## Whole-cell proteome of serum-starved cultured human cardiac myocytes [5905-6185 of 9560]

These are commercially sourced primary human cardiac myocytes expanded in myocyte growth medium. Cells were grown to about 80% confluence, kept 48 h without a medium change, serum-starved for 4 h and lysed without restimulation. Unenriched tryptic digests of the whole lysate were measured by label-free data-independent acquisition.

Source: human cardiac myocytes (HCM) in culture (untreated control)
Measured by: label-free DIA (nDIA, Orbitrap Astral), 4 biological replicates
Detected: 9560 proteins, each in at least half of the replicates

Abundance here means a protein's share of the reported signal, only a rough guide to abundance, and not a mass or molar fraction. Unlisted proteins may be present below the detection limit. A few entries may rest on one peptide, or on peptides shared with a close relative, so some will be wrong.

Fos-related antigen 2 (FOSL2): 9.7 ppm; Myelin expression factor 2 (MYEF2): 9.7 ppm; Ral GTPase-activating protein subunit beta (RALGAPB): 9.7 ppm; Kelch-like protein 9 (KLHL9): 9.7 ppm; Nuclear transcription factor Y subunit beta (NFYB): 9.7 ppm; SH3KBP1-binding protein 1 (SHKBP1): 9.7 ppm; PHD and RING finger domain-containing protein 1 (PHRF1): 9.7 ppm; Sorting nexin-33 (SNX33): 9.6 ppm; Protein-associating with the carboxyl-terminal domain of ezrin (SCYL3): 9.6 ppm; Solute carrier family 12 member 7 (SLC12A7): 9.6 ppm; Semaphorin-3C (SEMA3C): 9.6 ppm; Small ribosomal subunit protein bS18m (MRPS18C): 9.6 ppm; Kelch-like protein 22 (KLHL22): 9.6 ppm; MAU2 chromatid cohesion factor homolog (MAU2): 9.6 ppm; Protein kinase C epsilon type (PRKCE): 9.6 ppm; Aldo-keto reductase family 1 member B10 (AKR1B10): 9.6 ppm; Caspase recruitment domain-containing protein 16 (CARD16): 9.6 ppm; 5-formyltetrahydrofolate cyclo-ligase (MTHFS): 9.6 ppm; DNA replication complex GINS protein PSF2 (GINS2): 9.6 ppm; N6-Methyl-AMP deaminase (MAPDA): 9.6 ppm; HLA class I histocompatibility antigen, alpha chain E (HLA-E): 9.6 ppm.
Protein bicaudal C homolog 1 (BICC1): 9.6 ppm; Progesterone-induced-blocking factor 1 (PIBF1): 9.6 ppm; Putative inactive carboxylesterase 4 (CES1P1): 9.6 ppm; Rho guanine nucleotide exchange factor 5 (ARHGEF5): 9.6 ppm; Gem-associated protein 8 (GEMIN8): 9.6 ppm; Protein phosphatase Slingshot homolog 1 (SSH1): 9.6 ppm; Roundabout homolog 1 (ROBO1): 9.6 ppm; NF-kappa-B inhibitor alpha (NFKBIA): 9.5 ppm; Ubiquinone biosynthesis O-methyltransferase, mitochondrial (COQ3): 9.5 ppm; Programmed cell death protein 2-like (PDCD2L): 9.5 ppm; Nucleolar protein 3 (NOL3): 9.5 ppm; Mineralization regulator ANKH (ANKH): 9.5 ppm; Serine/threonine-protein phosphatase 2A regulatory subunit B'' subunit alpha (PPP2R3A): 9.5 ppm; Integral membrane protein GPR180 (GPR180): 9.5 ppm; Zinc finger MYM-type protein 2 (ZMYM2): 9.5 ppm; DmX-like protein 2 (DMXL2): 9.5 ppm; Gigaxonin (GAN): 9.5 ppm; Intraflagellar transport protein 122 homolog (IFT122): 9.5 ppm; DNA excision repair protein ERCC-5 (ERCC5): 9.5 ppm; Kinesin-associated protein 3 (KIFAP3): 9.5 ppm; Ubiquitin-conjugating enzyme E2 S (UBE2S): 9.5 ppm.
Serine/threonine-protein kinase RIO3 (RIOK3): 9.5 ppm; Mitochondrial basic amino acids transporter (SLC25A29): 9.5 ppm; Leupaxin (LPXN): 9.5 ppm; Slit homolog 2 protein (SLIT2): 9.5 ppm; Transmembrane and coiled-coil domain-containing protein 3 (TMCO3): 9.5 ppm; Zinc finger E-box-binding homeobox 2 (ZEB2): 9.5 ppm; E3 ubiquitin-protein ligase UBR3 (UBR3): 9.4 ppm; Integrator complex assembly factor BRAT1 (BRAT1): 9.4 ppm; Ubiquitin carboxyl-terminal hydrolase 32 (USP32): 9.4 ppm; Serine/threonine-protein kinase LATS1 (LATS1): 9.4 ppm; Placenta-specific protein 9 (PLAC9): 9.4 ppm; Mitochondrial outer membrane protein SLC25A46 (SLC25A46): 9.4 ppm; F-box/LRR-repeat protein 20 (FBXL20): 9.4 ppm; Putative methyltransferase-like protein 15P1 (METTL15P1): 9.4 ppm; F-box/LRR-repeat protein 8 (FBXL8): 9.4 ppm; Cytochrome b5 reductase 4 (CYB5R4): 9.4 ppm; Pleckstrin homology domain-containing family F member 1 (PLEKHF1): 9.4 ppm; Transcription initiation factor TFIID subunit 2 (TAF2): 9.4 ppm; Protein FAM98C (FAM98C): 9.4 ppm; Mediator of RNA polymerase II transcription subunit 8 (MED8): 9.4 ppm; Distal membrane-arm assembly complex protein 2 (DMAC2): 9.4 ppm.
Endosomal/lysosomal proton channel TMEM175 (TMEM175): 9.4 ppm; Anillin (ANLN): 9.4 ppm; RNA-binding motif protein, X-linked 2 (RBMX2): 9.4 ppm; Protein Smaug homolog 2 (SAMD4B): 9.4 ppm; Myelin P2 protein (PMP2): 9.4 ppm; Coiled-coil domain-containing protein 71L (CCDC71L): 9.4 ppm; DENN domain-containing protein 2B (DENND2B): 9.4 ppm; Dystrobrevin alpha (DTNA): 9.4 ppm; Sperm-associated antigen 5 (SPAG5): 9.4 ppm; F-box only protein 38 (FBXO38): 9.4 ppm; Sister chromatid cohesion protein DCC1 (DSCC1): 9.4 ppm; TRAF family member-associated NF-kappa-B activator (TANK): 9.4 ppm; BLOC-2 complex member HPS5 (HPS5): 9.3 ppm; CCN family member 2 (CCN2): 9.3 ppm; Vacuolar ATPase assembly protein VMA12 (VMA12): 9.3 ppm; RB1-inducible coiled-coil protein 1 (RB1CC1): 9.3 ppm; Glucose-fructose oxidoreductase domain-containing protein 2 (GFOD2): 9.3 ppm; G patch domain-containing protein 3 (GPATCH3): 9.3 ppm; Coenzyme Q-binding protein COQ10 homolog B, mitochondrial (COQ10B): 9.3 ppm; BSD domain-containing protein 1 (BSDC1): 9.3 ppm; AN1-type zinc finger protein 6 (ZFAND6): 9.3 ppm.
Gem-associated protein 2 (GEMIN2): 9.3 ppm; Histone chaperone ASF1B (ASF1B): 9.3 ppm; Transmembrane protein 185B (TMEM185B): 9.3 ppm; Protein CLEC16A (CLEC16A): 9.3 ppm; Abnormal spindle-like microcephaly-associated protein (ASPM): 9.3 ppm; Ubiquitin carboxyl-terminal hydrolase 16 (USP16): 9.3 ppm; DNA-directed RNA polymerase III subunit RPC2 (POLR3B): 9.3 ppm; Alpha-ketoglutarate-dependent dioxygenase alkB homolog 4 (ALKBH4): 9.2 ppm; [Pyruvate dehydrogenase (acetyl-transferring)] kinase isozyme 3, mitochondrial (PDK3): 9.2 ppm; Fatty acid-binding protein, adipocyte (FABP4): 9.2 ppm; Iron-sulfur cluster assembly 1 homolog, mitochondrial (ISCA1): 9.2 ppm; Inactive rhomboid protein 1 (RHBDF1): 9.2 ppm; E3 ubiquitin-protein ligase SIAH1 (SIAH1): 9.2 ppm; Wings apart-like protein homolog (WAPL): 9.2 ppm; Cytochrome c oxidase subunit 7A1, mitochondrial (COX7A1): 9.2 ppm; Polyhomeotic-like protein 2 (PHC2): 9.2 ppm; Immunoglobulin superfamily member 8 (IGSF8): 9.2 ppm; Arylamine N-acetyltransferase 1 (NAT1): 9.2 ppm; Tyrosine-protein kinase ABL2 (ABL2): 9.2 ppm; Fidgetin-like protein 1 (FIGNL1): 9.2 ppm; Complement decay-accelerating factor (CD55): 9.2 ppm.
Bromodomain-containing protein 8 (BRD8): 9.2 ppm; ERO1-like protein beta (ERO1B): 9.2 ppm; Lysosomal cobalamin transporter ABCD4 (ABCD4): 9.2 ppm; Kinase suppressor of Ras 1 (KSR1): 9.2 ppm; Inositol polyphosphate-5-phosphatase A (INPP5A): 9.2 ppm; Dual serine/threonine and tyrosine protein kinase (DSTYK): 9.2 ppm; Ankyrin repeat domain-containing protein 27 (ANKRD27): 9.2 ppm; Histone acetyltransferase KAT8 (KAT8): 9.2 ppm; Zinc finger CCCH domain-containing protein 4 (ZC3H4): 9.2 ppm; Protection of telomeres protein 1 (POT1): 9.2 ppm; EF-hand calcium-binding domain-containing protein 14 (EFCAB14): 9.2 ppm; 4-hydroxyphenylpyruvate dioxygenase-like protein (HPDL): 9.1 ppm; Distal membrane-arm assembly complex protein 1 (DMAC1): 9.1 ppm; Calcium/calmodulin-dependent protein kinase kinase 2 (CAMKK2): 9.1 ppm; IQ motif and SEC7 domain-containing protein 2 (IQSEC2): 9.1 ppm; Tripartite motif-containing protein 2 (TRIM2): 9.1 ppm; Ephrin type-B receptor 4 (EPHB4): 9.1 ppm; BCL2/adenovirus E1B 19 kDa protein-interacting protein 2 (BNIP2): 9.1 ppm; Probable ATP-dependent RNA helicase DHX34 (DHX34): 9.1 ppm; TBC1 domain family member 9 (TBC1D9): 9.1 ppm; Msx2-interacting protein (SPEN): 9.1 ppm.
PMS1 protein homolog 1 (PMS1): 9.1 ppm; Protein FAM107B (FAM107B): 9.1 ppm; AP-5 complex subunit zeta-1 (AP5Z1): 9.1 ppm; Targeting protein for Xklp2 (TPX2): 9.1 ppm; Attractin (ATRN): 9.1 ppm; RNA polymerase II-associated protein 1 (RPAP1): 9.1 ppm; Wee1-like protein kinase (WEE1): 9.1 ppm, seen in 3 of 4; Centrosomal protein of 170 kDa protein B (CEP170B): 9.1 ppm; Ubiquitin carboxyl-terminal hydrolase 46 (USP46): 9.1 ppm; Biorientation of chromosomes in cell division protein 1 (BOD1): 9.1 ppm; TBC1 domain family member 22B (TBC1D22B): 9.1 ppm; Pleckstrin homology-like domain family A member 2 (PHLDA2): 9.1 ppm; Ubiquitin-conjugating enzyme E2 B (UBE2B): 9 ppm; Ataxin-7-like protein 3B (ATXN7L3B): 9 ppm; GPI ethanolamine phosphate transferase 2, catalytic subunit (PIGG): 9 ppm; Coiled-coil domain-containing protein 102A (CCDC102A): 9 ppm; Coronin-7 (CORO7): 9 ppm; Plakophilin-4 (PKP4): 9 ppm; ATP-dependent RNA helicase DHX33 (DHX33): 9 ppm; Large ribosomal subunit protein bL32m (MRPL32): 9 ppm; Baculoviral IAP repeat-containing protein 2 (BIRC2): 9 ppm.
DNA polymerase subunit gamma-1 (POLG): 9 ppm; Out at first protein homolog (OAF): 9 ppm; Muskelin (MKLN1): 9 ppm; NADH dehydrogenase [ubiquinone] 1 beta subcomplex subunit 7 (NDUFB7): 9 ppm; Cytosolic carboxypeptidase 1 (AGTPBP1): 9 ppm; 6-phosphofructo-2-kinase/fructose-2,6-bisphosphatase 3 (PFKFB3): 9 ppm; Dehydrogenase/reductase SDR family member 11 (DHRS11): 9 ppm; Hyaluronan synthase 2 (HAS2): 9 ppm; Methionyl-tRNA formyltransferase, mitochondrial (MTFMT): 9 ppm; Splicing regulator SDE2 (SDE2): 9 ppm; TOX high mobility group box family member 4 (TOX4): 9 ppm; Zinc finger protein 280C (ZNF280C): 9 ppm; Ribosomal protein S6 kinase alpha-1 (RPS6KA1): 9 ppm; M-phase phosphoprotein 6 (MPHOSPH6): 9 ppm; Sodium/hydrogen exchanger 1 (SLC9A1): 9 ppm; E3 ubiquitin-protein ligase ZNRF2 (ZNRF2): 9 ppm; Uracil phosphoribosyltransferase homolog (UPRT): 9 ppm; Serglycin (SRGN): 8.9 ppm; Cyclin-dependent kinase 8 (CDK8): 8.9 ppm; Phospholipid-transporting ATPase ID (ATP8B2): 8.9 ppm; Peroxiredoxin-like 2C (PRXL2C): 8.9 ppm.
Helicase SRCAP (SRCAP): 8.9 ppm; Mitogen-activated protein kinase 9 (MAPK9): 8.9 ppm; BLOC-2 complex member HPS3 (HPS3): 8.9 ppm; Contactin-associated protein-like 3 (CNTNAP3): 8.9 ppm; Protein PRR14L (PRR14L): 8.9 ppm, seen in 3 of 4; Heat shock 70 kDa protein 12B (HSPA12B): 8.9 ppm; Homeobox protein cut-like 2 (CUX2): 8.9 ppm; Transcription factor 12 (TCF12): 8.9 ppm; Matrilin-2 (MATN2): 8.9 ppm; Bridge-like lipid transfer protein family member 2 (BLTP2): 8.9 ppm; Mitochondrial protein C2orf69 (C2orf69): 8.9 ppm; SLIT-ROBO Rho GTPase-activating protein 3 (SRGAP3): 8.9 ppm; Lysosomal membrane ascorbate-dependent ferrireductase CYB561A3 (CYB561A3): 8.9 ppm; Tumor necrosis factor receptor superfamily member 1B (TNFRSF1B): 8.9 ppm; Ankyrin repeat domain-containing protein 13D (ANKRD13D): 8.9 ppm; Enoyl-[acyl-carrier-protein] reductase, mitochondrial (MECR): 8.9 ppm; NAD-dependent protein deacetylase sirtuin-1 (SIRT1): 8.9 ppm; Atypical kinase COQ8B, mitochondrial (COQ8B): 8.9 ppm; Phosphatidylinositol-3,5-bisphosphate 3-phosphatase MTMR4 (MTMR4): 8.9 ppm; Translation factor GUF1, mitochondrial (GUF1): 8.9 ppm; Protein O-mannose kinase (POMK): 8.9 ppm.
TRAF2 and NCK-interacting protein kinase (TNIK): 8.9 ppm; Bcl-2 homologous antagonist/killer (BAK1): 8.8 ppm; 2-5A-dependent ribonuclease (RNASEL): 8.8 ppm; FERM, ARHGEF and pleckstrin domain-containing protein 2 (FARP2): 8.8 ppm; Thymidine kinase 2, mitochondrial (TK2): 8.8 ppm; Lumican (LUM): 8.8 ppm; DNA dC->dU-editing enzyme APOBEC-3G (APOBEC3G): 8.8 ppm; Chromatin assembly factor 1 subunit B (CHAF1B): 8.8 ppm; Large ribosomal subunit protein uL30m (MRPL30): 8.8 ppm; Surfeit locus protein 2 (SURF2): 8.8 ppm; Alpha-tocopherol transfer protein-like (TTPAL): 8.8 ppm; Phosphatidate phosphatase LPIN2 (LPIN2): 8.8 ppm; E3 ubiquitin-protein ligase KCMF1 (KCMF1): 8.8 ppm; E1A-binding protein p400 (EP400): 8.8 ppm; Probable ATP-dependent RNA helicase DHX40 (DHX40): 8.8 ppm; Tectonin beta-propeller repeat-containing protein 1 (TECPR1): 8.8 ppm; Trafficking protein particle complex subunit 9 (TRAPPC9): 8.8 ppm; Fibulin-1 (FBLN1): 8.8 ppm; Protein Aster-A (GRAMD1A): 8.8 ppm; Haloacid dehalogenase-like hydrolase domain-containing protein 3 (HDHD3): 8.8 ppm; Intraflagellar transport protein 52 homolog (IFT52): 8.8 ppm.
Mediator of RNA polymerase II transcription subunit 29 (MED29): 8.8 ppm; Alsin (ALS2): 8.8 ppm; CUGBP Elav-like family member 2 (CELF2): 8.7 ppm; Spermatid perinuclear RNA-binding protein (STRBP): 8.7 ppm; Guanine nucleotide-binding protein G(I)/G(S)/G(O) subunit gamma-11 (GNG11): 8.7 ppm; NGFI-A-binding protein 2 (NAB2): 8.7 ppm; Phospholipid phosphatase 1 (PLPP1): 8.7 ppm; ETS domain-containing transcription factor ERF (ERF): 8.7 ppm; Guided entry of tail-anchored proteins factor CAMLG (CAMLG): 8.7 ppm; Membrane-bound glycerophospholipid O-acyltransferase 2 (MBOAT2): 8.7 ppm; Dystrophin (DMD): 8.7 ppm; Protein FAM83G (FAM83G): 8.7 ppm; High mobility group protein 20A (HMG20A): 8.7 ppm; Sorting nexin-30 (SNX30): 8.7 ppm; Adenylyltransferase and sulfurtransferase MOCS3 (MOCS3): 8.7 ppm; Transforming growth factor beta-1 proprotein (TGFB1): 8.7 ppm; tRNA-splicing endonuclease subunit Sen54 (TSEN54): 8.7 ppm; Dipeptidyl peptidase 8 (DPP8): 8.7 ppm; Ribonuclease P/MRP protein subunit POP5 (POP5): 8.7 ppm; Tumor necrosis factor alpha-induced protein 8-like protein 1 (TNFAIP8L1): 8.7 ppm; Transcriptional enhancer factor TEF-5 (TEAD3): 8.7 ppm.
Cytosolic arginine sensor for mTORC1 subunit 2 (CASTOR2): 8.7 ppm; Tyrosine-protein kinase ABL1 (ABL1): 8.7 ppm; Disintegrin and metalloproteinase domain-containing protein 12 (ADAM12): 8.6 ppm; Cystine/glutamate transporter (SLC7A11): 8.6 ppm; Solute carrier family 25 member 16 (SLC25A16): 8.6 ppm; Valine--tRNA ligase, mitochondrial (VARS2): 8.6 ppm; Insulin-like growth factor-binding protein 3 (IGFBP3): 8.6 ppm; 40S small subunit processome assembly factor 1 (FSAF1): 8.6 ppm; Uncharacterized protein C9orf50 (C9orf50): 8.6 ppm; Protein phosphatase 1 regulatory subunit 3D (PPP1R3D): 8.6 ppm; Programmed cell death 1 ligand 2 (PDCD1LG2): 8.6 ppm; DENN domain-containing protein 4B (DENND4B): 8.6 ppm; Disheveled-associated activator of morphogenesis 1 (DAAM1): 8.6 ppm; Interferon gamma receptor 1 (IFNGR1): 8.6 ppm; Chemokine-like factor (CKLF): 8.6 ppm; Transmembrane protein 181 (TMEM181): 8.6 ppm; Beta-catenin-interacting protein 1 (CTNNBIP1): 8.6 ppm; Mediator of RNA polymerase II transcription subunit 14 (MED14): 8.6 ppm; Non-homologous end-joining factor 1 (NHEJ1): 8.6 ppm; Claudin domain-containing protein 1 (CLDND1): 8.6 ppm; Pleckstrin homology-like domain family A member 3 (PHLDA3): 8.6 ppm.
Sideroflexin-2 (SFXN2): 8.6 ppm; PWWP domain-containing protein 2A (PWWP2A): 8.6 ppm; Ethanolamine kinase 2 (ETNK2): 8.6 ppm; Mediator of RNA polymerase II transcription subunit 31 (MED31): 8.6 ppm; ATP-dependent DNA helicase Q5 (RECQL5): 8.6 ppm; Sarcolemmal membrane-associated protein (SLMAP): 8.6 ppm; G protein-regulated inducer of neurite outgrowth 1 (GPRIN1): 8.6 ppm; Guanine nucleotide exchange factor subunit RIC1 (RIC1): 8.6 ppm; Phosphorylase b kinase regulatory subunit alpha, skeletal muscle isoform (PHKA1): 8.6 ppm; DDB1- and CUL4-associated factor 8-like protein 2 (DCAF8L2): 8.6 ppm; Small integral membrane protein 12 (SMIM12): 8.6 ppm; Lysine-specific demethylase 9 (RSBN1): 8.5 ppm; Regulator of nonsense transcripts 3B (UPF3B): 8.5 ppm; Protein 4.1 (EPB41): 8.5 ppm; Transcription factor E3 (TFE3): 8.5 ppm; Transmembrane protein 50B (TMEM50B): 8.5 ppm; Cyclin-T1 (CCNT1): 8.5 ppm; Bromodomain-containing protein 9 (BRD9): 8.5 ppm; 18S rRNA (guanine-N(7))-methyltransferase (BUD23): 8.5 ppm; AKT-interacting protein (AKTIP): 8.5 ppm; Aprataxin (APTX): 8.5 ppm.
Tumor necrosis factor alpha-induced protein 8-like protein 3 (TNFAIP8L3): 8.5 ppm; Histone-lysine N-methyltransferase SETD1A (SETD1A): 8.5 ppm; Diacylglycerol O-acyltransferase 1 (DGAT1): 8.5 ppm; DDB1- and CUL4-associated factor 11 (DCAF11): 8.5 ppm; Programmed cell death protein 2 (PDCD2): 8.5 ppm; Receptor expression-enhancing protein 6 (REEP6): 8.5 ppm; Inositol hexakisphosphate and diphosphoinositol-pentakisphosphate kinase 1 (PPIP5K1): 8.5 ppm; NADPH-dependent diflavin oxidoreductase 1 (NDOR1): 8.5 ppm.